# At3g05190, Branched-chain-amino-acid aminotransferase-like protein 1, Arabidopsis thaliana

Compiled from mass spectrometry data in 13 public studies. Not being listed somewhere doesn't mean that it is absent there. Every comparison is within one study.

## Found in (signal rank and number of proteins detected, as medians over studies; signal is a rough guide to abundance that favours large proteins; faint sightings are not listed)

seed; #730 of 4600 (2 studies, 620 to 840)
seedling; #2100 of 5000 (7 studies, 1600 to 3000)
dry seed; #1700 of 2800 (1 study)

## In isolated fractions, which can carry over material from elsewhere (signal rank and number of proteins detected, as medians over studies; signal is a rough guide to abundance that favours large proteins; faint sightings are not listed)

seed, monosomes; #1000 of 6300 (1 study)
seed, polysomes; #1100 of 5300 (1 study)

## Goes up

Cvi-0 vs Col-0, imbibed seeds, monosomal fraction, in seeds of Arabidopsis thaliana accession Cvi-0 vs seeds of Arabidopsis thaliana accession Col-0: 2.5x (n=3)
nitrogen starvation vs control with nitrogen, in atg5 knockout, in Arabidopsis thaliana plants: 2.4x (n=4)
nitrogen starvation vs control with nitrogen, in atg7 knockout, in Arabidopsis thaliana plants: 2.5x (n=4)
nitrogen starvation vs control with nitrogen, in atg8 nine-gene mutant, in Arabidopsis thaliana plants: 2.2x (n=4)

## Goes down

ciaf1-1 mutant vs wild type Col-0, in leaves of mature rosette of Arabidopsis thaliana: 1.4x (n=2)
24 h white light vs 0 h (etiolated), in whole seedlings of Arabidopsis thaliana Col-0 grown 3 days in the dark: 1.6x (n=3)
48 h white light vs 0 h (etiolated), in whole seedlings of Arabidopsis thaliana Col-0 grown 3 days in the dark: 2.7x (n=3)
72 h white light vs 0 h (etiolated), in whole seedlings of Arabidopsis thaliana Col-0 grown 3 days in the dark: 3.4x (n=3)
96 h white light vs 0 h (etiolated), in whole seedlings of Arabidopsis thaliana Col-0 grown 3 days in the dark: 3.4x (n=3)
carbon starvation vs control with carbon, in atg5 knockout, in Arabidopsis thaliana plants: 10x (n=4)